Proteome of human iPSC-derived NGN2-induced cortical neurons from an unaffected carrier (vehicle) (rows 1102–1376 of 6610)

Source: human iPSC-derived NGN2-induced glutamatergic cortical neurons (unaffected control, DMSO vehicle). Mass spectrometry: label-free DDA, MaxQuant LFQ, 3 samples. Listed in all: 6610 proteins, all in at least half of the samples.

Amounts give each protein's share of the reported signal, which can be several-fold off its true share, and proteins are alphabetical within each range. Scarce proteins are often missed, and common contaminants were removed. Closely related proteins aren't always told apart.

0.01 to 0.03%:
gene,protein_id,protein
AASDHPPT,Q9NRN7,L-aminoadipate-semialdehyde dehydrogenase-phosphopantetheinyl transferase
ABLIM1,O14639,Actin-binding LIM protein 1
ABR,Q12979,Active breakpoint cluster region-related protein
ACP1,P24666,Low molecular weight phosphotyrosine protein phosphatase
ACTN1,P12814,Alpha-actinin-1
ADSL,P30566,Adenylosuccinate lyase
AFG3L2,Q9Y4W6,Mitochondrial inner membrane m-AAA protease component AFG3L2
AHCYL2,Q96HN2,Adenosylhomocysteinase 3
ALDOC,P09972,Fructose-bisphosphate aldolase C
ALYREF,Q86V81,THO complex subunit 4
AP1B1,Q10567,AP-1 complex subunit beta-1
AP2S1,P53680,AP-2 complex subunit sigma
APRT,P07741,Adenine phosphoribosyltransferase
ARCN1,P48444,Coatomer subunit delta
ARMC8,Q8IUR7,Armadillo repeat-containing protein 8
ARPC5L,Q9BPX5,Actin-related protein 2/3 complex subunit 5-like protein
ATAD1,Q8NBU5,Outer mitochondrial transmembrane helix translocase
ATL1,Q8WXF7,Atlastin-1
ATP1A1,P05023,Sodium/potassium-transporting ATPase subunit alpha-1
ATP6V1F,Q16864,V-type proton ATPase subunit F
ATP8A1,Q9Y2Q0,Phospholipid-transporting ATPase IA
BLVRA,P53004,Biliverdin reductase A
BOLA2,Q9H3K6,BolA-like protein 2
BTF3,P20290,Transcription factor BTF3
BUD13,Q9BRD0,BUD13 homolog
BZW2,Q9Y6E2,eIF5-mimic protein 1
CADM2,Q8N3J6,Cell adhesion molecule 2
CALB1,P05937,Calbindin
CALD1,Q05682,Caldesmon
CAP2,P40123,Adenylyl cyclase-associated protein 2
CAPN1,P07384,Calpain-1 catalytic subunit
CAPNS1,P04632,Calpain small subunit 1
CARS1,P49589,"Cysteine--tRNA ligase, cytoplasmic"
CASK,O14936,Peripheral plasma membrane protein CASK
CD59,P13987,CD59 glycoprotein
CENPV,Q7Z7K6,Centromere protein V
CEP170,Q5SW79,Centrosomal protein of 170 kDa
CFL2,Q9Y281,Cofilin-2
CHAMP1,Q96JM3,Chromosome alignment-maintaining phosphoprotein 1
CIAPIN1,Q6FI81,Anamorsin
CISD1,Q9NZ45,CDGSH iron-sulfur domain-containing protein 1
CLASP2,O75122,CLIP-associating protein 2
CLIC4,Q9Y696,Chloride intracellular channel protein 4
CNBP,P62633,CCHC-type zinc finger nucleic acid binding protein
CNRIP1,Q96F85,CB1 cannabinoid receptor-interacting protein 1
CNTN2,Q02246,Contactin-2
COL18A1,P39060,Collagen alpha-1(XVIII) chain
COPB1,P53618,Coatomer subunit beta
COPE,O14579,Coatomer subunit epsilon
COPS2,P61201,COP9 signalosome complex subunit 2
COPS5,Q92905,COP9 signalosome complex subunit 5
CPNE1,Q99829,Copine-1
CPNE3,O75131,Copine-3
CPSF6,Q16630,Cleavage and polyadenylation specificity factor subunit 6
CTBP1,Q13363,C-terminal-binding protein 1
CTNNA1,P35221,Catenin alpha-1
CTNND1,O60716,Catenin delta-1
CTPS1,P17812,CTP synthase 1
CYP51A1,Q16850,Lanosterol 14-alpha demethylase
CYRIB,Q9NUQ9,CYFIP-related Rac1 interactor B
DBNL,Q9UJU6,Drebrin-like protein
DCTN3,O75935,Dynactin subunit 3
DCTN5,Q9BTE1,Dynactin subunit 5
DDT/DDTL,P30046,D-dopachrome decarboxylase
DHCR7,Q9UBM7,7-dehydrocholesterol reductase
DHX15,O43143,ATP-dependent RNA helicase DHX15
DLGAP4,Q9Y2H0,Disks large-associated protein 4
DNAJB1,P25685,DnaJ homolog subfamily B member 1
DNAJC5,Q9H3Z4,DnaJ homolog subfamily C member 5
ECI1,P42126,"Enoyl-CoA delta isomerase 1, mitochondrial"
EFTUD2,Q15029,116 kDa U5 small nuclear ribonucleoprotein component
EIF1B,O60739,Eukaryotic translation initiation factor 1b
EIF2S3/EIF2S3B,P41091,Eukaryotic translation initiation factor 2 subunit 3
EIF3C/EIF3CL,Q99613,Eukaryotic translation initiation factor 3 subunit C
EIF3G,O75821,Eukaryotic translation initiation factor 3 subunit G
EIF3K,Q9UBQ5,Eukaryotic translation initiation factor 3 subunit K
EIF3M,Q7L2H7,Eukaryotic translation initiation factor 3 subunit M
EIF4B,P23588,Eukaryotic translation initiation factor 4B
EIF4G2,P78344,Eukaryotic translation initiation factor 4 gamma 2
EMC1,Q8N766,ER membrane protein complex subunit 1
EML1,O00423,Echinoderm microtubule-associated protein-like 1
EML4,Q9HC35,Echinoderm microtubule-associated protein-like 4
EPHX1,P07099,Epoxide hydrolase 1
ERC1,Q8IUD2,ELKS/Rab6-interacting/CAST family member 1
ERGIC1,Q969X5,Endoplasmic reticulum-Golgi intermediate compartment protein 1
ERO1A,Q96HE7,ERO1-like protein alpha
ETF1,P62495,Eukaryotic peptide chain release factor subunit 1
FABP3,P05413,"Fatty acid-binding protein, heart"
FAHD1,Q6P587,"Oxaloacetate tautomerase FAHD1, mitochondrial"
FARSB,Q9NSD9,Phenylalanine--tRNA ligase beta subunit
FBL,P22087,rRNA 2'-O-methyltransferase fibrillarin
FDFT1,P37268,Squalene synthase
FIS1,Q9Y3D6,Mitochondrial fission 1 protein
FKBP10,Q96AY3,Peptidyl-prolyl cis-trans isomerase FKBP10
FLNC,Q14315,Filamin-C
FLOT1,O75955,Flotillin-1
FLOT2,Q14254,Flotillin-2
FSD1,Q9BTV5,Fibronectin type III and SPRY domain-containing protein 1
G3BP1,Q13283,Ras GTPase-activating protein-binding protein 1
G6PD,P11413,Glucose-6-phosphate 1-dehydrogenase
GABBR1,Q9UBS5,Gamma-aminobutyric acid type B receptor subunit 1
GART,P22102,Trifunctional purine biosynthetic protein adenosine-3
GDPD1,Q8N9F7,Lysophospholipase D GDPD1
GNAI1,P63096,Guanine nucleotide-binding protein G(i) subunit alpha-1
GNG3,P63215,Guanine nucleotide-binding protein G(I)/G(S)/G(O) subunit gamma-3
GPHN,Q9NQX3,Gephyrin
GSTM3,P21266,Glutathione S-transferase Mu 3
GSTO1,P78417,Glutathione S-transferase omega-1
HIP1,O00291,Huntingtin-interacting protein 1
HMGA1,P17096,High mobility group protein HMG-I/HMG-Y
HSD17B4,P51659,Peroxisomal multifunctional enzyme type 2
HSP90AB4P,Q58FF6,Putative heat shock protein HSP 90-beta 4
IGF2BP2,Q9Y6M1,Insulin-like growth factor 2 mRNA-binding protein 2
IMPDH2,P12268,Inosine-5'-monophosphate dehydrogenase 2
INPP5F,Q9Y2H2,Phosphatidylinositide phosphatase SAC2
IPO8,O15397,Importin-8
IST1,P53990,IST1 homolog
IVD,P26440,"Isovaleryl-CoA dehydrogenase, mitochondrial"
KARS1,Q15046,Lysine--tRNA ligase
KDELR1,P24390,ER lumen protein-retaining receptor 1
KIF5B,P33176,Kinesin-1 heavy chain
KRAS,P01116,GTPase KRas
LANCL1,O43813,Glutathione S-transferase LANCL1
LGALSL,Q3ZCW2,Galectin-related protein
LMAN2,Q12907,Vesicular integral-membrane protein VIP36
LMNB2,Q03252,Lamin-B2
LRRC40,Q9H9A6,Leucine-rich repeat-containing protein 40
LSM3,P62310,U6 snRNA-associated Sm-like protein LSm3
LSM8,O95777,U6 snRNA-associated Sm-like protein LSm8
LTA4H,P09960,Leukotriene A-4 hydrolase
LYPLA1,O75608,Acyl-protein thioesterase 1
M6PR,P20645,Cation-dependent mannose-6-phosphate receptor
MAGED2,Q9UNF1,Melanoma-associated antigen D2
MAP1A,P78559,Microtubule-associated protein 1A
MAP4K4,O95819,Mitogen-activated protein kinase kinase kinase kinase 4
MAP6,Q96JE9,Microtubule-associated protein 6
MCTS1,Q9ULC4,Malignant T-cell-amplified sequence 1
MED13,Q9UHV7,Mediator of RNA polymerase II transcription subunit 13
MED16,Q9Y2X0,Mediator of RNA polymerase II transcription subunit 16
MEX3A,A1L020,RNA-binding protein MEX3A
MLEC,Q14165,Malectin
MT-CO1,P00395,Cytochrome c oxidase subunit 1
MTCL3,Q5TF21,Microtubule cross-linking factor 3
MTHFD1,P11586,"C-1-tetrahydrofolate synthase, cytoplasmic"
MYEF2,Q9P2K5,Myelin expression factor 2
NAA35,Q5VZE5,"N-alpha-acetyltransferase 35, NatC auxiliary subunit"
NACAD,O15069,NAC-alpha domain-containing protein 1
NAGK,Q9UJ70,N-acetyl-D-glucosamine kinase
NANS,Q9NR45,N-acetylneuraminate-9-phosphate synthase
NAPA,P54920,Alpha-soluble NSF attachment protein
NASP,P49321,Nuclear autoantigenic sperm protein
NCBP1,Q09161,Nuclear cap-binding protein subunit 1
NCDN,Q9UBB6,Neurochondrin
NDN,Q99608,Necdin
NDUFA7,O95182,NADH dehydrogenase [ubiquinone] 1 alpha subcomplex subunit 7
NDUFA8,P51970,NADH dehydrogenase [ubiquinone] 1 alpha subcomplex subunit 8
NDUFAF4,Q9P032,NADH dehydrogenase [ubiquinone] 1 alpha subcomplex assembly factor 4
NDUFB9,Q9Y6M9,NADH dehydrogenase [ubiquinone] 1 beta subcomplex subunit 9
NDUFS3,O75489,"NADH dehydrogenase [ubiquinone] iron-sulfur protein 3, mitochondrial"
NDUFS4,O43181,"NADH dehydrogenase [ubiquinone] iron-sulfur protein 4, mitochondrial"
NDUFS8,O00217,"NADH dehydrogenase [ubiquinone] iron-sulfur protein 8, mitochondrial"
NDUFV1,P49821,"NADH dehydrogenase [ubiquinone] flavoprotein 1, mitochondrial"
NDUFV2,P19404,"NADH dehydrogenase [ubiquinone] flavoprotein 2, mitochondrial"
NEGR1,Q7Z3B1,Neuronal growth regulator 1
NFASC,O94856,Neurofascin
NGLY1,Q96IV0,Peptide-N(4)-(N-acetyl-beta-glucosaminyl)asparagine amidase
NID1,P14543,Nidogen-1
NIPSNAP2,O75323,Protein NipSnap homolog 2
NMT1,P30419,Glycylpeptide N-tetradecanoyltransferase 1
NOVA2,Q9UNW9,RNA-binding protein Nova-2
NPC2,P61916,NPC intracellular cholesterol transporter 2
NPTN,Q9Y639,Neuroplastin
NRBP1,Q9UHY1,Nuclear receptor-binding protein
NSDHL,Q15738,"Sterol-4-alpha-carboxylate 3-dehydrogenase, decarboxylating"
NT5C2,P49902,Cytosolic purine 5'-nucleotidase
OAT,P04181,"Ornithine aminotransferase, mitochondrial"
OCIAD2,Q56VL3,OCIA domain-containing protein 2
OGDH,Q02218,2-oxoglutarate dehydrogenase complex component E1
OXSM,Q9NWU1,"3-oxoacyl-[acyl-carrier-protein] synthase, mitochondrial"
PABPN1,Q86U42,Polyadenylate-binding protein 2
PACS1,Q6VY07,Phosphofurin acidic cluster sorting protein 1
PCDH10,Q9P2E7,Protocadherin-10
PDCD5,O14737,Programmed cell death protein 5
PDCD6IP,Q8WUM4,Programmed cell death 6-interacting protein
PFAS,O15067,Phosphoribosylformylglycinamidine synthase
PFKP,Q01813,"ATP-dependent 6-phosphofructokinase, platelet type"
PHYHIPL,Q96FC7,Phytanoyl-CoA hydroxylase-interacting protein-like
PI4KA,P42356,Phosphatidylinositol 4-kinase alpha
PITPNA,Q00169,Phosphatidylinositol transfer protein alpha isoform
PLPPR3,Q6T4P5,Phospholipid phosphatase-related protein type 3
PPA2,Q9H2U2,"Inorganic pyrophosphatase 2, mitochondrial"
PPID,Q08752,Peptidyl-prolyl cis-trans isomerase D
PPIL1,Q9Y3C6,Peptidyl-prolyl cis-trans isomerase-like 1
PPM1A,P35813,Protein phosphatase 1A
PPME1,Q9Y570,Protein phosphatase methylesterase 1
PPP2R2A,P63151,Serine/threonine-protein phosphatase 2A 55 kDa regulatory subunit B alpha isoform
PPP2R5D,Q14738,Serine/threonine-protein phosphatase 2A 56 kDa regulatory subunit delta isoform
PRMT5,O14744,Protein arginine N-methyltransferase 5
PSAT1,Q9Y617,Phosphoserine aminotransferase
PTBP1,P26599,Polypyrimidine tract-binding protein 1
PTBP2,Q9UKA9,Polypyrimidine tract-binding protein 2
PTPA,Q15257,Serine/threonine-protein phosphatase 2A activator
PTRHD1,Q6GMV3,Putative peptidyl-tRNA hydrolase PTRHD1
PUF60,Q9UHX1,Poly(U)-binding-splicing factor PUF60
RAB18,Q9NP72,Ras-related protein Rab-18
RAB21,Q9UL25,Ras-related protein Rab-21
RAB2B,Q8WUD1,Ras-related protein Rab-2B
RAB35,Q15286,Ras-related protein Rab-35
RAB3B,P20337,Ras-related protein Rab-3B
RAB4A,P20338,Ras-related protein Rab-4A
RAB5B,P61020,Ras-related protein Rab-5B
RAPGEF4,Q8WZA2,Rap guanine nucleotide exchange factor 4
RBM8A,Q9Y5S9,RNA-binding protein 8A
RBX1,P62877,E3 ubiquitin-protein ligase RBX1
RDX,P35241,Radixin
RFC4,P35249,Replication factor C subunit 4
RPL36,Q9Y3U8,Large ribosomal subunit protein eL36
RPS27L,Q71UM5,Ribosomal protein eS27-like
SAE1,Q9UBE0,SUMO-activating enzyme subunit 1
SAFB,Q15424,Scaffold attachment factor B1
SCD,O00767,Stearoyl-CoA desaturase
SCP2,P22307,Sterol carrier protein 2
SEC31A,O94979,Protein transport protein Sec31A
SEMA4D,Q92854,Semaphorin-4D
SERPINB9,P50453,Serpin B9
SF3B3,Q15393,Splicing factor 3B subunit 3
SH3GLB1,Q9Y371,Endophilin-B1
SLC25A1,P53007,"Tricarboxylate transport protein, mitochondrial"
SLC25A22,Q9H936,Mitochondrial glutamate carrier 1
SLC2A3/SLC2A14,P11169,"Solute carrier family 2, facilitated glucose transporter member 3"
SLC7A5,Q01650,Large neutral amino acids transporter small subunit 1
SMC3,Q9UQE7,Structural maintenance of chromosomes protein 3
SNRPA,P09012,U1 small nuclear ribonucleoprotein A
SNRPB/SNRPN,P14678,Small nuclear ribonucleoprotein-associated proteins B and B'
SNRPE,P62304,Small nuclear ribonucleoprotein E
SNRPF,P62306,Small nuclear ribonucleoprotein F
SNRPG/SNRPGP15,P62308,Small nuclear ribonucleoprotein G
SNU13,P55769,NHP2-like protein 1
SPOCK3,Q9BQ16,Testican-3
SRM,P19623,Spermidine synthase
SRP54,P61011,Signal recognition particle subunit SRP54
SRRT,Q9BXP5,Serrate RNA effector molecule homolog
SSH1,Q8WYL5,Protein phosphatase Slingshot homolog 1
STT3B,Q8TCJ2,Dolichyl-diphosphooligosaccharide--protein glycosyltransferase subunit STT3B
SUPT16H,Q9Y5B9,FACT complex subunit SPT16
SYN1,P17600,Synapsin-1
TAGLN2,P37802,Transgelin-2
TAOK2,Q9UL54,Serine/threonine-protein kinase TAO2
TFAM,Q00059,"Transcription factor A, mitochondrial"
TM9SF2,Q99805,Transmembrane 9 superfamily member 2
TM9SF3,Q9HD45,Transmembrane 9 superfamily member 3
TMEM35A,Q53FP2,Novel acetylcholine receptor chaperone
TMEM43,Q9BTV4,Transmembrane protein 43
TNPO1,Q92973,Transportin-1
TP53BP1,Q12888,TP53-binding protein 1
TPM1,P09493,Tropomyosin alpha-1 chain
TPM2,P07951,Tropomyosin beta chain
TRA2B,P62995,Transformer-2 protein homolog beta
TRAPPC3,O43617,Trafficking protein particle complex subunit 3
TTN,Q8WZ42,Titin
TTYH3,Q9C0H2,Protein tweety homolog 3
TXN2,Q99757,"Thioredoxin, mitochondrial"
TXNL1,O43396,Thioredoxin-like protein 1
UBA3,Q8TBC4,NEDD8-activating enzyme E1 catalytic subunit
UBE2V2,Q15819,Ubiquitin-conjugating enzyme E2 variant 2
UBQLN1,Q9UMX0,Ubiquilin-1
UBR4,Q5T4S7,E3 ubiquitin-protein ligase UBR4
UQCR10,Q9UDW1,Cytochrome b-c1 complex subunit 9
VPS25,Q9BRG1,Vacuolar protein-sorting-associated protein 25
VPS26A,O75436,Vacuolar protein sorting-associated protein 26A
VPS26B,Q4G0F5,Vacuolar protein sorting-associated protein 26B
VSTM2L,Q96N03,V-set and transmembrane domain-containing protein 2-like protein
WDR11,Q9BZH6,WD repeat-containing protein 11
WNK1,Q9H4A3,Serine/threonine-protein kinase WNK1
ZDHHC17,Q8IUH5,Palmitoyltransferase ZDHHC17